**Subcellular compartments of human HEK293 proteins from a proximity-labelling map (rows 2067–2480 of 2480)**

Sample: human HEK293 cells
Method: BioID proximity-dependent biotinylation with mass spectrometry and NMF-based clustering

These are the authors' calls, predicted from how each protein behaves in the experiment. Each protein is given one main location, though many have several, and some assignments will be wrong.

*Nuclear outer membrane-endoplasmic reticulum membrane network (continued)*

| gene name | accession | name |
| --- | --- | --- |
| ZC3HAV1 | Q7Z2W4 | Zinc finger CCCH-type antiviral protein 1 |
| ZFYVE27 | Q5T4F4 | Protrudin |
| ZNF622 | Q969S3 | Cytoplasmic 60S subunit biogenesis factor ZNF622 |
| ZW10 | O43264 | Centromere/kinetochore protein zw10 homolog |

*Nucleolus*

| gene name | protein id | description | note |
| --- | --- | --- | --- |
| A8KAG1 | A8KAG1 | G patch domain-containing protein 4 |  |
| AATF | Q9NY61 | Protein AATF |  |
| ADAR | P55265 | Double-stranded RNA-specific adenosine deaminase |  |
| ANP32E | Q9BTT0 | Acidic leucine-rich nuclear phosphoprotein 32 family member E |  |
| BBS7 | Q8IWZ6 | BBSome complex member BBS7 | UniProt gives cell projection and cilium membrane |
| BMS1 | Q14692 | Ribosome biogenesis protein BMS1 homolog |  |
| BOP1 | Q14137 | Ribosome biogenesis protein BOP1 |  |
| BTF3 | P20290 | Transcription factor BTF3 |  |
| BTF3L4 | Q96K17 | Transcription factor BTF3 homolog 4 |  |
| CCDC137 | Q6PK04 | Coiled-coil domain-containing protein 137 |  |
| CCDC59 | Q9P031 | Thyroid transcription factor 1-associated protein 26 |  |
| CEBPZ | Q03701 | CCAAT/enhancer-binding protein zeta |  |
| CMSS1 | Q9BQ75 | Protein CMSS1 |  |
| COIL | P38432 | Coilin |  |
| CTNNBL1 | Q8WYA6 | Beta-catenin-like protein 1 |  |
| CUSTOS | Q96C57 | Protein CUSTOS |  |
| DDX10 | Q13206 | Probable ATP-dependent RNA helicase DDX10 |  |
| DDX18 | Q9NVP1 | ATP-dependent RNA helicase DDX18 |  |
| DDX21 | Q9NR30 | Nucleolar RNA helicase 2 |  |
| DDX24 | Q9GZR7 | ATP-dependent RNA helicase DDX24 |  |
| DDX27 | Q96GQ7 | Probable ATP-dependent RNA helicase DDX27 |  |
| DDX31 | Q9H8H2 | ATP-dependent DNA helicase DDX31 |  |
| DDX49 | Q9Y6V7 | Probable ATP-dependent RNA helicase DDX49 |  |
| DDX50 | Q9BQ39 | ATP-dependent RNA helicase DDX50 |  |
| DDX52 | Q9Y2R4 | Probable ATP-dependent RNA helicase DDX52 |  |
| DDX54 | Q8TDD1 | ATP-dependent RNA helicase DDX54 |  |
| DDX55 | Q8NHQ9 | ATP-dependent RNA helicase DDX55 |  |
| DDX56 | Q9NY93 | Probable ATP-dependent RNA helicase DDX56 |  |
| DHX33 | Q9H6R0 | ATP-dependent RNA helicase DHX33 |  |
| DHX37 | Q8IY37 | Probable ATP-dependent RNA helicase DHX37 |  |
| DKC1 | O60832 | H/ACA ribonucleoprotein complex subunit DKC1 |  |
| DNAJC17 | Q9NVM6 | DnaJ homolog subfamily C member 17 |  |
| DNTTIP2 | Q5QJE6 | Deoxynucleotidyltransferase terminal-interacting protein 2 |  |
| EBNA1BP2 | Q99848 | Probable rRNA-processing protein EBP2 |  |
| EIF3B | P55884 | Eukaryotic translation initiation factor 3 subunit B | UniProt gives cytoplasm and stress granule |
| EIF3J | O75822 | Eukaryotic translation initiation factor 3 subunit J | UniProt gives cytoplasm |
| ELOA | Q14241 | Elongin-A |  |
| ESF1 | Q9H501 | ESF1 homolog |  |
| EXOSC10 | Q01780 | Exosome complex component 10 |  |
| EXOSC9 | Q06265 | Exosome complex component RRP45 |  |
| FAM32A | Q9Y421 | Protein FAM32A |  |
| FBL | P22087 | rRNA 2'-O-methyltransferase fibrillarin |  |
| FSAF1 | Q8NDD1 | 40S small subunit processome assembly factor 1 |  |
| FTSJ3 | Q8IY81 | pre-rRNA 2'-O-ribose RNA methyltransferase FTSJ3 |  |
| GNL2 | Q13823 | Nucleolar GTP-binding protein 2 |  |
| GNL3 | Q9BVP2 | Guanine nucleotide-binding protein-like 3 |  |
| GNL3L | Q9NVN8 | Guanine nucleotide-binding protein-like 3-like protein |  |
| GTF2F2 | P13984 | General transcription factor IIF subunit 2 |  |
| GTPBP4 | Q9BZE4 | GTP-binding protein 4 |  |
| H1-10 | Q92522 | Histone H1.10 |  |
| H1-2 | P16403 | Histone H1.2 |  |
| H1-4 | P10412 | Histone H1.4 |  |
| HEATR1 | Q9H583 | HEAT repeat-containing protein 1 |  |
| HMGN2 | P05204 | Non-histone chromosomal protein HMG-17 |  |
| IMP3 | Q9NV31 | U3 small nucleolar ribonucleoprotein protein IMP3 |  |
| ISG20L2 | Q9H9L3 | Interferon-stimulated 20 kDa exonuclease-like 2 |  |
| KIN | O60870 | DNA/RNA-binding protein KIN17 |  |
| KNOP1 | Q1ED39 | Lysine-rich nucleolar protein 1 |  |
| KRI1 | Q8N9T8 | Protein KRI1 homolog |  |
| KRR1 | Q13601 | KRR1 small subunit processome component homolog |  |
| LARP7 | Q4G0J3 | La-related protein 7 |  |
| LAS1L | Q9Y4W2 | Ribosomal biogenesis protein LAS1L |  |
| LENG8 | Q96PV6 | Leukocyte receptor cluster member 8 |  |
| LLPH | Q9BRT6 | Protein LLP homolog |  |
| LYAR | Q9NX58 | Cell growth-regulating nucleolar protein |  |
| MAK16 | Q9BXY0 | Protein MAK16 homolog |  |
| MKI67 | P46013 | Proliferation marker protein Ki-67 |  |
| MPHOSPH10 | O00566 | U3 small nucleolar ribonucleoprotein protein MPP10 |  |
| MYBBP1A | Q9BQG0 | Myb-binding protein 1A |  |
| NACA | Q13765 | Nascent polypeptide-associated complex subunit alpha |  |
| NAT10 | Q9H0A0 | RNA cytidine acetyltransferase |  |
| NCL | P19338 | Nucleolin |  |
| NEPRO | Q6NW34 | Nucleolus and neural progenitor protein |  |
| NGDN | Q8NEJ9 | Neuroguidin |  |
| NIFK | Q9BYG3 | MKI67 FHA domain-interacting nucleolar phosphoprotein |  |
| NKRF | O15226 | NF-kappa-B-repressing factor |  |
| NMT1 | P30419 | Glycylpeptide N-tetradecanoyltransferase 1 | UniProt gives cytoplasm and cytosol |
| NOC2L | Q9Y3T9 | Nucleolar complex protein 2 homolog |  |
| NOC3L | Q8WTT2 | Nucleolar complex protein 3 homolog |  |
| NOL10 | Q9BSC4 | Nucleolar protein 10 |  |
| NOL11 | Q9H8H0 | Nucleolar protein 11 |  |
| NOL6 | Q9H6R4 | Nucleolar protein 6 |  |
| NOL8 | Q76FK4 | Nucleolar protein 8 |  |
| NOL9 | Q5SY16 | Polynucleotide 5'-hydroxyl-kinase NOL9 |  |
| NOLC1 | Q14978 | Nucleolar and coiled-body phosphoprotein 1 |  |
| NOM1 | Q5C9Z4 | Nucleolar MIF4G domain-containing protein 1 |  |
| NOP14 | P78316 | Nucleolar protein 14 |  |
| NOP16 | Q9Y3C1 | Nucleolar protein 16 |  |
| NOP2 | P46087 | 28S rRNA (cytosine(4447)-C(5))-methyltransferase |  |
| NOP53 | Q9NZM5 | Ribosome biogenesis protein NOP53 |  |
| NOP56 | O00567 | Nucleolar protein 56 |  |
| NOP58 | Q9Y2X3 | Nucleolar protein 58 |  |
| NPM1 | P06748 | Nucleophosmin |  |
| NPM3 | O75607 | Nucleoplasmin-3 |  |
| NVL | O15381 | Nuclear valosin-containing protein-like |  |
| PARN | O95453 | Poly(A)-specific ribonuclease PARN |  |
| PDCD11 | Q14690 | Protein RRP5 homolog |  |
| PES1 | O00541 | Pescadillo homolog |  |
| PHF10 | Q8WUB8 | PHD finger protein 10 |  |
| PINX1 | Q96BK5 | PIN2/TERF1-interacting telomerase inhibitor 1 |  |
| PPAN | Q9NQ55 | Suppressor of SWI4 1 homolog |  |
| PPM1G | O15355 | Protein phosphatase 1G | UniProt gives cytoplasm and membrane |
| PSME2 | Q9UL46 | Proteasome activator complex subunit 2 |  |
| PUM3 | Q15397 | Pumilio homolog 3 |  |
| PWP2 | Q15269 | Periodic tryptophan protein 2 homolog |  |
| RADX | Q6NSI4 | RPA-related protein RADX |  |
| RBIS | Q8N0T1 | Ribosomal biogenesis factor |  |
| RBM19 | Q9Y4C8 | Probable RNA-binding protein 19 |  |
| RBM28 | Q9NW13 | RNA-binding protein 28 |  |
| RBM34 | P42696 | RNA-binding protein 34 |  |
| RBMX2 | Q9Y388 | RNA-binding motif protein, X-linked 2 |  |
| RECQL5 | O94762 | ATP-dependent DNA helicase Q5 |  |
| REXO4 | Q9GZR2 | RNA exonuclease 4 |  |
| RMP24 | A0A087X0E7 | Chromosome 18 open reading frame 21 |  |
| RP9 | Q8TA86 | Retinitis pigmentosa 9 protein |  |
| RPL14 | P50914 | Large ribosomal subunit protein eL14 | UniProt gives cytoplasm |
| RPP38 | P78345 | Ribonuclease P protein subunit p38 |  |
| RRP1 | P56182 | Ribosomal RNA processing protein 1 homolog A |  |
| RRP12 | Q5JTH9 | RRP12-like protein |  |
| RRP15 | Q9Y3B9 | RRP15-like protein |  |
| RRP1B | Q14684 | Ribosomal RNA processing protein 1 homolog B |  |
| RRP36 | Q96EU6 | Ribosomal RNA processing protein 36 homolog |  |
| RRP7A | Q9Y3A4 | Ribosomal RNA-processing protein 7 homolog A |  |
| RRP8 | O43159 | Ribosomal RNA-processing protein 8 |  |
| RRP9 | O43818 | U3 small nucleolar RNA-interacting protein 2 |  |
| RRS1 | Q15050 | Ribosome biogenesis regulatory protein homolog |  |
| RSL1D1 | O76021 | Ribosomal L1 domain-containing protein 1 |  |
| SDAD1 | Q9NVU7 | Protein SDA1 homolog |  |
| SENP3 | Q9H4L4 | Sentrin-specific protease 3 |  |
| SET | Q01105 | Protein SET |  |
| SIRT1 | Q96EB6 | NAD-dependent protein deacetylase sirtuin-1 |  |
| SLX9 | Q9NSI2 | Ribosome biogenesis protein SLX9 homolog |  |
| SPTY2D1 | Q68D10 | Protein SPT2 homolog |  |
| SRFBP1 | Q8NEF9 | Serum response factor-binding protein 1 | UniProt gives cytoplasm and perinuclear region |
| SUB1 | P53999 | Activated RNA polymerase II transcriptional coactivator p15 |  |
| SURF6 | O75683 | Surfeit locus protein 6 |  |
| TBL3 | Q12788 | Transducin beta-like protein 3 |  |
| TCOF1 | Q13428 | Treacle protein |  |
| TENT4B | Q8NDF8 | Terminal nucleotidyltransferase 4B |  |
| TEX10 | Q9NXF1 | Testis-expressed protein 10 |  |
| TOP2B | Q02880 | DNA topoisomerase 2-beta |  |
| TRMT1L | Q7Z2T5 | tRNA (guanine(27)-N(2))-dimethyltransferase |  |
| TSR1 | Q2NL82 | Pre-rRNA-processing protein TSR1 homolog |  |
| UBTF | P17480 | Nucleolar transcription factor 1 |  |
| URB1 | O60287 | Nucleolar pre-ribosomal-associated protein 1 |  |
| URB2 | Q14146 | Unhealthy ribosome biogenesis protein 2 homolog |  |
| USP36 | Q9P275 | Ubiquitin carboxyl-terminal hydrolase 36 |  |
| UTP14A | Q9BVJ6 | U3 small nucleolar RNA-associated protein 14 homolog A |  |
| UTP15 | Q8TED0 | U3 small nucleolar RNA-associated protein 15 homolog |  |
| UTP18 | Q9Y5J1 | U3 small nucleolar RNA-associated protein 18 homolog |  |
| UTP20 | O75691 | Small subunit processome component 20 homolog |  |
| UTP25 | Q68CQ4 | U3 small nucleolar RNA-associated protein 25 homolog |  |
| UTP3 | Q9NQZ2 | Something about silencing protein 10 |  |
| WDR3 | Q9UNX4 | WD repeat-containing protein 3 |  |
| WDR36 | Q8NI36 | WD repeat-containing protein 36 |  |
| WDR43 | Q15061 | WD repeat-containing protein 43 |  |
| WDR75 | Q8IWA0 | WD repeat-containing protein 75 |  |
| WRN | Q14191 | Bifunctional 3'-5' exonuclease/ATP-dependent helicase WRN |  |
| XPO5 | Q9HAV4 | Exportin-5 |  |
| ZNF106 | Q9H2Y7 | Zinc finger protein 106 |  |
| ZNF273 | Q14593 | Zinc finger protein 273 |  |
| ZNF346 | Q9UL40 | Zinc finger protein 346 |  |
| ZNF420 | Q8TAQ5 | Zinc finger protein 420 |  |
| ZSCAN21 | Q9Y5A6 | Zinc finger and SCAN domain-containing protein 21 |  |

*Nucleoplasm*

| gene name | accession | description | note |
| --- | --- | --- | --- |
| AGGF1 | Q8N302 | Angiogenic factor with G patch and FHA domains 1 | UniProt gives cytoplasm and secreted |
| ANKRD11 | Q6UB99 | Ankyrin repeat domain-containing protein 11 |  |
| ARID2 | Q68CP9 | AT-rich interactive domain-containing protein 2 |  |
| ARID3B | Q8IVW6 | AT-rich interactive domain-containing protein 3B |  |
| ARID4B | Q4LE39 | AT-rich interactive domain-containing protein 4B |  |
| ATAD5 | Q96QE3 | ATPase family AAA domain-containing protein 5 |  |
| ATRX | P46100 | Transcriptional regulator ATRX |  |
| B7Z7S9 | B7Z7S9 | cDNA FLJ61724, highly similar to Shugoshin-like 2 |  |
| BAZ1A | Q9NRL2 | Bromodomain adjacent to zinc finger domain protein 1A |  |
| BAZ1B | Q9UIG0 | Tyrosine-protein kinase BAZ1B |  |
| BAZ2A | Q9UIF9 | Bromodomain adjacent to zinc finger domain protein 2A |  |
| BAZ2B | Q9UIF8 | Bromodomain adjacent to zinc finger domain protein 2B |  |
| BBX | Q8WY36 | HMG box transcription factor BBX |  |
| BCL11A | Q9H165 | BCL11 transcription factor A |  |
| BCOR | Q6W2J9 | BCL-6 corepressor |  |
| BCORL1 | Q5H9F3 | BCL-6 corepressor-like protein 1 |  |
| BDP1 | A6H8Y1 | Transcription factor TFIIIB component B'' homolog |  |
| BEND3 | Q5T5X7 | BEN domain-containing protein 3 |  |
| BICRA | Q9NZM4 | BRD4-interacting chromatin-remodeling complex-associated protein |  |
| BLM | P54132 | RecQ-like DNA helicase BLM |  |
| BRD2 | P25440 | Bromodomain-containing protein 2 |  |
| BRPF1 | P55201 | Peregrin |  |
| BRWD1 | Q9NSI6 | Bromodomain and WD repeat-containing protein 1 |  |
| CASP8AP2 | Q9UKL3 | CASP8-associated protein 2 |  |
| CASZ1 | Q86V15 | Zinc finger protein castor homolog 1 |  |
| CBX4 | O00257 | E3 SUMO-protein ligase CBX4 |  |
| CCDC174 | Q6PII3 | Coiled-coil domain-containing protein 174 |  |
| CDIPT | O14735 | CDP-diacylglycerol--inositol 3-phosphatidyltransferase | UniProt gives endoplasmic reticulum and cell membrane |
| CENPC | Q03188 | Centromere protein C |  |
| CENPI | Q92674 | Centromere protein I |  |
| CENPQ | Q7L2Z9 | Centromere protein Q |  |
| CENPT | Q96BT3 | Centromere protein T |  |
| CENPU | Q71F23 | Centromere protein U |  |
| CFDP1 | Q9UEE9 | Craniofacial development protein 1 |  |
| CHD1 | O14646 | Chromodomain-helicase-DNA-binding protein 1 |  |
| CHD1L | Q86WJ1 | Chromodomain-helicase-DNA-binding protein 1-like |  |
| CHD2 | O14647 | Chromodomain-helicase-DNA-binding protein 2 |  |
| CHD3 | Q12873 | Chromodomain-helicase-DNA-binding protein 3 |  |
| CHD6 | Q8TD26 | Chromodomain-helicase-DNA-binding protein 6 |  |
| CHD7 | Q9P2D1 | Chromodomain-helicase-DNA-binding protein 7 |  |
| CHD8 | Q9HCK8 | Chromodomain-helicase-DNA-binding protein 8 |  |
| CHD9 | Q3L8U1 | Chromodomain-helicase-DNA-binding protein 9 |  |
| CIC | Q96RK0 | Protein capicua homolog |  |
| CLN6 | Q9NWW5 | Ceroid-lipofuscinosis neuronal protein 6 | UniProt gives endoplasmic reticulum |
| CNIH4 | Q9P003 | Protein cornichon homolog 4 | UniProt gives membrane and endoplasmic reticulum |
| CTR9 | Q6PD62 | RNA polymerase-associated protein CTR9 homolog |  |
| CXXC1 | Q9P0U4 | CXXC-type zinc finger protein 1 |  |
| DACH1 | Q9UI36 | Dachshund homolog 1 |  |
| DDX19B | Q9UMR2 | ATP-dependent RNA helicase DDX19B |  |
| DDX51 | Q8N8A6 | ATP-dependent RNA helicase DDX51 |  |
| DHX40 | Q8IX18 | Probable ATP-dependent RNA helicase DHX40 |  |
| DLX6 | P56179 | Homeobox protein DLX-6 |  |
| DPF1 | Q92782 | Zinc finger protein neuro-d4 |  |
| DR1 | Q01658 | Protein Dr1 |  |
| E2F3 | O00716 | Transcription factor E2F3 |  |
| E2F6 | O75461 | Transcription factor E2F6 |  |
| EIF2AK2 | P19525 | Interferon-induced, double-stranded RNA-activated protein kinase |  |
| EIF3F | O00303 | Eukaryotic translation initiation factor 3 subunit F | UniProt gives cytoplasm |
| ELL | P55199 | RNA polymerase II elongation factor ELL |  |
| ERCC6 | Q03468 | DNA excision repair protein ERCC-6 |  |
| EXO1 | Q9UQ84 | Exonuclease 1 |  |
| FLYWCH1 | Q4VC44 | FLYWCH-type zinc finger-containing protein 1 |  |
| FOXC1 | Q12948 | Forkhead box protein C1 |  |
| FOXK1 | P85037 | Forkhead box protein K1 |  |
| FRG1 | Q14331 | Protein FRG1 |  |
| GABPA | Q06546 | GA-binding protein alpha chain |  |
| GPX4 | P36969 | Phospholipid hydroperoxide glutathione peroxidase GPX4 | UniProt gives mitochondrion and cytoplasm |
| GTF2E1 | P29083 | General transcription factor IIE subunit 1 |  |
| GTF3C1 | Q12789 | General transcription factor 3C polypeptide 1 |  |
| GTF3C3 | Q9Y5Q9 | General transcription factor 3C polypeptide 3 |  |
| GTF3C5 | Q9Y5Q8 | General transcription factor 3C polypeptide 5 |  |
| H2AC11 | P0C0S8 | Histone H2A type 1 |  |
| H3C1 | P68431 | Histone H3.1 |  |
| HAT1 | O14929 | Histone acetyltransferase type B catalytic subunit |  |
| HCFC2 | Q9Y5Z7 | Host cell factor 2 |  |
| HDGFL2 | Q7Z4V5 | Hepatoma-derived growth factor-related protein 2 |  |
| HIRIP3 | Q9BW71 | HIRA-interacting protein 3 |  |
| HIVEP1 | P15822 | Zinc finger protein 40 |  |
| HJURP | Q8NCD3 | Holliday junction recognition protein |  |
| HLTF | Q14527 | Helicase-like transcription factor |  |
| HMGB1 | P09429 | High mobility group protein B1 |  |
| HMGB2 | P26583 | High mobility group protein B2 |  |
| HOXA13 | P31271 | Homeobox protein Hox-A13 |  |
| HOXA5 | P20719 | Homeobox protein Hox-A5 |  |
| HOXB9 | P17482 | Homeobox protein Hox-B9 |  |
| HOXC13 | P31276 | Homeobox protein Hox-C13 |  |
| HOXC9 | P31274 | Homeobox protein Hox-C9 |  |
| HOXD13 | P35453 | Homeobox protein Hox-D13 |  |
| IPO11 | Q9UI26 | Importin-11 |  |
| IPO4 | Q8TEX9 | Importin-4 |  |
| IPO8 | O15397 | Importin-8 |  |
| JADE3 | Q92613 | Protein Jade-3 |  |
| JUN | P05412 | Transcription factor Jun |  |
| KAT6A | Q92794 | Histone acetyltransferase KAT6A |  |
| KDELR1 | P24390 | ER lumen protein-retaining receptor 1 | UniProt gives Golgi and cytoplasmic vesicle |
| KDM2B | Q8NHM5 | Lysine-specific demethylase 2B |  |
| KDM4B | O94953 | Lysine-specific demethylase 4B |  |
| KDM6A | O15550 | Lysine-specific demethylase 6A |  |
| KMT2A | Q03164 | Histone-lysine N-methyltransferase 2A |  |
| KMT2B | Q9UMN6 | Histone-lysine N-methyltransferase 2B |  |
| KMT2C | Q8NEZ4 | Histone-lysine N-methyltransferase 2C |  |
| KMT2D | O14686 | Histone-lysine N-methyltransferase 2D |  |
| KPNA2 | P52292 | Importin subunit alpha-1 |  |
| KPNA3 | O00505 | Importin subunit alpha-4 |  |
| KPNA6 | O60684 | Importin subunit alpha-7 |  |
| LCOR | Q96JN0 | Ligand-dependent corepressor |  |
| LEO1 | Q8WVC0 | RNA polymerase-associated protein LEO1 |  |
| LIG3 | P49916 | DNA ligase 3 |  |
| LSM11 | P83369 | U7 snRNA-associated Sm-like protein LSm11 |  |
| MCM7 | P33993 | DNA replication licensing factor MCM7 |  |
| MECOM | Q03112 | Histone-lysine N-methyltransferase MECOM |  |
| MGA | Q8IWI9 | MAX gene-associated protein |  |
| MLLT1 | Q03111 | Protein ENL |  |
| MLLT3 | P42568 | Protein AF-9 |  |
| MLLT6 | P55198 | Protein AF-17 |  |
| MNX1 | P50219 | Motor neuron and pancreas homeobox protein 1 |  |
| MORC2 | Q9Y6X9 | ATPase MORC2 |  |
| MPND | Q8N594 | MPN domain-containing protein |  |
| MSH3 | P20585 | DNA mismatch repair protein Msh3 |  |
| MSH6 | P52701 | DNA mismatch repair protein Msh6 |  |
| MTA1 | Q13330 | Metastasis-associated protein MTA1 |  |
| MTF2 | Q9Y483 | Metal-response element-binding transcription factor 2 |  |
| NACC1 | Q96RE7 | Nucleus accumbens-associated protein 1 |  |
| NCAPD3 | P42695 | Condensin-2 complex subunit D3 |  |
| NELFB | Q8WX92 | Negative elongation factor B |  |
| NFIC | P08651 | Nuclear factor 1 C-type |  |
| NIPBL | Q6KC79 | Nipped-B-like protein |  |
| NME5 | P56597 | Nucleoside diphosphate kinase homolog 5 | UniProt gives cell projection and cilium |
| NR2C1 | P13056 | Nuclear receptor subfamily 2 group C member 1 |  |
| NSD1 | Q96L73 | Histone-lysine N-methyltransferase, H3 lysine-36 specific |  |
| NUMA1 | Q14980 | Nuclear mitotic apparatus protein 1 |  |
| PAXIP1 | Q6ZW49 | PAX-interacting protein 1 |  |
| PCID2 | Q5JVF3 | PCI domain-containing protein 2 |  |
| PDS5B | Q9NTI5 | Sister chromatid cohesion protein PDS5 homolog B |  |
| PEBP1 | P30086 | Phosphatidylethanolamine-binding protein 1 | UniProt gives cytoplasm |
| PELP1 | Q8IZL8 | Proline-, glutamic acid- and leucine-rich protein 1 |  |
| PHF2 | O75151 | Lysine-specific demethylase PHF2 |  |
| PHF6 | Q8IWS0 | PHD finger protein 6 |  |
| PHF8 | Q9UPP1 | Histone lysine demethylase PHF8 |  |
| POLD1 | P28340 | DNA polymerase delta catalytic subunit |  |
| POLE | Q07864 | DNA polymerase epsilon catalytic subunit A |  |
| POLR1A | O95602 | DNA-directed RNA polymerase I subunit RPA1 |  |
| POLR1B | Q9H9Y6 | DNA-directed RNA polymerase I subunit RPA2 |  |
| POLR1E | Q9GZS1 | DNA-directed RNA polymerase I subunit RPA49 |  |
| POLR1F | Q3B726 | DNA-directed RNA polymerase I subunit RPA43 |  |
| POLR1G | O15446 | DNA-directed RNA polymerase I subunit RPA34 |  |
| POP4 | O95707 | Ribonuclease P protein subunit p29 |  |
| PRDM2 | Q13029 | PR domain zinc finger protein 2 |  |
| PRPF31 | Q8WWY3 | U4/U6 small nuclear ribonucleoprotein Prp31 |  |
| PRR12 | Q9ULL5 | Proline-rich protein 12 |  |
| PTBP3 | O95758 | Polypyrimidine tract-binding protein 3 |  |
| RAD21 | O60216 | Double-strand-break repair protein rad21 homolog |  |
| RAD50 | Q92878 | DNA repair protein RAD50 |  |
| RAI1 | Q7Z5J4 | Retinoic acid-induced protein 1 |  |
| RBBP7 | Q16576 | Histone-binding protein RBBP7 |  |
| RFC1 | P35251 | Replication factor C subunit 1 |  |
| RFC2 | P35250 | Replication factor C subunit 2 |  |
| RFC5 | P40937 | Replication factor C subunit 5 |  |
| RLF | Q13129 | Zinc finger protein Rlf |  |
| RNF113A | O15541 | E3 ubiquitin-protein ligase RNF113A |  |
| RPL5 | P46777 | Large ribosomal subunit protein uL18 |  |
| RREB1 | Q92766 | Ras-responsive element-binding protein 1 |  |
| RSBN1 | Q5VWQ0 | Lysine-specific demethylase 9 |  |
| RSF1 | Q96T23 | Remodeling and spacing factor 1 |  |
| RTF1 | Q92541 | RNA polymerase-associated protein RTF1 homolog |  |
| SALL1 | Q9NSC2 | Sal-like protein 1 |  |
| SART3 | Q15020 | Spliceosome associated factor 3, U4/U6 recycling protein |  |
| SATB2 | Q9UPW6 | DNA-binding protein SATB2 |  |
| SEC61A1 | P61619 | Protein transport protein Sec61 subunit alpha isoform 1 | UniProt gives endoplasmic reticulum |
| SELENOI | Q9C0D9 | Ethanolaminephosphotransferase 1 | UniProt gives endoplasmic reticulum |
| SETD1B | Q9UPS6 | Histone-lysine N-methyltransferase SETD1B |  |
| SETX | Q7Z333 | Probable helicase senataxin |  |
| SIN3A | Q96ST3 | Paired amphipathic helix protein Sin3a |  |
| SIX4 | Q9UIU6 | Homeobox protein SIX4 |  |
| SLC35F6 | Q8N357 | Solute carrier family 35 member F6 | UniProt gives mitochondrion and lysosome |
| SLF2 | Q8IX21 | SMC5-SMC6 complex localization factor protein 2 |  |
| SMARCA1 | P28370 | SWI/SNF-related matrix-associated actin-dependent regulator of chromatin subfamily A member 1 |  |
| SMARCA2 | P51531 | SWI/SNF-related matrix-associated actin-dependent regulator of chromatin subfamily A member 2 |  |
| SMARCA4 | P51532 | SWI/SNF-related matrix-associated actin-dependent regulator of chromatin subfamily A member 4 |  |
| SMARCA5 | O60264 | SWI/SNF-related matrix-associated actin-dependent regulator of chromatin subfamily A member 5 |  |
| SMN1 | Q16637 | Survival motor neuron protein |  |
| SPTBN5 | Q9NRC6 | Spectrin beta chain, non-erythrocytic 5 | UniProt gives cytoplasm and cytoskeleton |
| SRBD1 | Q8N5C6 | S1 RNA-binding domain-containing protein 1 |  |
| SRCAP | Q6ZRS2 | Helicase SRCAP |  |
| SSR4 | P51571 | Translocon-associated protein subunit delta | UniProt gives endoplasmic reticulum |
| STAG2 | Q8N3U4 | Cohesin subunit SA-2 |  |
| STRIP1 | Q5VSL9 | Striatin-interacting protein 1 | UniProt gives cytoplasm |
| STRIP2 | Q9ULQ0 | Striatin-interacting protein 2 | UniProt gives cytoplasm |
| STRN3 | Q13033 | Striatin-3 | UniProt gives cytoplasm and membrane |
| SUPT5H | O00267 | Transcription elongation factor SPT5 |  |
| TAF1 | P21675 | Transcription initiation factor TFIID subunit 1 |  |
| TAF2 | Q6P1X5 | Transcription initiation factor TFIID subunit 2 |  |
| TCF20 | Q9UGU0 | Transcription factor 20 |  |
| TCF25 | Q9BQ70 | Ribosome quality control complex subunit TCF25 |  |
| TCF7L2 | Q9NQB0 | Transcription factor 7-like 2 |  |
| TDP2 | O95551 | Tyrosyl-DNA phosphodiesterase 2 |  |
| TET1 | Q8NFU7 | Methylcytosine dioxygenase TET1 |  |
| TFAP2A | P05549 | Transcription factor AP-2-alpha |  |
| TFAP4 | Q01664 | Transcription factor AP-4 |  |
| TFDP1 | Q14186 | Transcription factor Dp-1 |  |
| TGS1 | Q96RS0 | Trimethylguanosine synthase |  |
| TIMELESS | Q9UNS1 | Protein timeless homolog |  |
| TOP1 | P11387 | DNA topoisomerase 1 |  |
| TOPBP1 | Q92547 | DNA topoisomerase 2-binding protein 1 |  |
| TRPC4 | Q9UBN4 | Short transient receptor potential channel 4 | UniProt gives cell membrane |
| TRPS1 | Q9UHF7 | Zinc finger transcription factor Trps1 |  |
| TSHZ3 | Q63HK5 | Teashirt homolog 3 |  |
| TSPYL1 | Q9H0U9 | Testis-specific Y-encoded-like protein 1 |  |
| TTF1 | Q15361 | Transcription termination factor 1 |  |
| UQCRC2 | P22695 | Cytochrome b-c1 complex subunit 2, mitochondrial | UniProt gives mitochondrion |
| UVSSA | Q2YD98 | UV-stimulated scaffold protein A |  |
| WBP4 | O75554 | WW domain-binding protein 4 |  |
| WDR5 | P61964 | WD repeat-containing protein 5 |  |
| WRNIP1 | Q96S55 | ATPase WRNIP1 |  |
| XPC | Q01831 | DNA repair protein complementing XP-C cells |  |
| XRCC1 | P18887 | DNA repair protein XRCC1 |  |
| YY1 | P25490 | Transcriptional repressor protein YY1 |  |
| ZBED4 | O75132 | Zinc finger BED domain-containing protein 4 |  |
| ZBTB10 | Q96DT7 | Zinc finger and BTB domain-containing protein 10 |  |
| ZBTB11 | O95625 | Zinc finger and BTB domain-containing protein 11 |  |
| ZBTB21 | Q9ULJ3 | Zinc finger and BTB domain-containing protein 21 |  |
| ZBTB9 | Q96C00 | Zinc finger and BTB domain-containing protein 9 |  |
| ZC3H11C | P0DQW0 | Zinc finger CCCH domain-containing protein 11C |  |
| ZDBF2 | Q9HCK1 | DBF4-type zinc finger-containing protein 2 |  |
| ZEB1 | P37275 | Zinc finger E-box-binding homeobox 1 |  |
| ZEB2 | O60315 | Zinc finger E-box-binding homeobox 2 |  |
| ZFP62 | Q8NB50 | Zinc finger protein 62 homolog |  |
| ZKSCAN4 | Q969J2 | Zinc finger protein with KRAB and SCAN domains 4 |  |
| ZMYM1 | Q5SVZ6 | Zinc finger MYM-type protein 1 |  |
| ZMYM4 | Q5VZL5 | Zinc finger MYM-type protein 4 |  |
| ZNF146 | Q15072 | Zinc finger protein OZF |  |
| ZNF148 | Q9UQR1 | Zinc finger protein 148 |  |
| ZNF174 | Q15697 | Zinc finger protein 174 |  |
| ZNF24 | P17028 | Zinc finger protein 24 |  |
| ZNF281 | Q9Y2X9 | Zinc finger protein 281 |  |
| ZNF292 | O60281 | Zinc finger protein 292 |  |
| ZNF362 | Q5T0B9 | Zinc finger protein 362 |  |
| ZNF384 | Q8TF68 | Zinc finger protein 384 |  |
| ZNF462 | Q96JM2 | Zinc finger protein 462 |  |
| ZNF512 | Q96ME7 | Zinc finger protein 512 |  |
| ZNF512B | Q96KM6 | Zinc finger protein 512B |  |
| ZNF518B | Q9C0D4 | Zinc finger protein 518B |  |
| ZNF536 | O15090 | Zinc finger protein 536 |  |
| ZNF644 | Q9H582 | Zinc finger protein 644 |  |
| ZNF711 | Q9Y462 | Zinc finger protein 711 |  |
| ZNF780A | O75290 | Zinc finger protein 780A |  |